Title: Arabidopsis thaliana TZF4 – Zinc finger CCCH domain-containing protein 2 [Q9ZWA1]

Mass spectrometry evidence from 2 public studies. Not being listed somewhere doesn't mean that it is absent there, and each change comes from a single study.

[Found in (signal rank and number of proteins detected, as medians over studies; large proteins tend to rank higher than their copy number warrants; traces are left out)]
  seed — no. 3300 of 7800 (1 study)

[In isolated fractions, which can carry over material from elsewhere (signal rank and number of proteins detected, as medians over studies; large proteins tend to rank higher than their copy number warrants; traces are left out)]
  seed, polysomes — no. 850 of 5300 (1 study)
  seed, monosomes — no. 1700 of 6300 (1 study)

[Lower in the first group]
  imbibed (48 h) vs after-ripened seeds, monosomal fraction, in seeds of Arabidopsis thaliana accession Col-0: quantified only in Col AR mono (n=3)
  Cvi-0 vs Col-0, freshly harvested seeds, monosomal fraction, in seeds of Arabidopsis thaliana accession Cvi-0 vs seeds of Arabidopsis thaliana accession Col-0: quantified only in Col FH mono (n=3)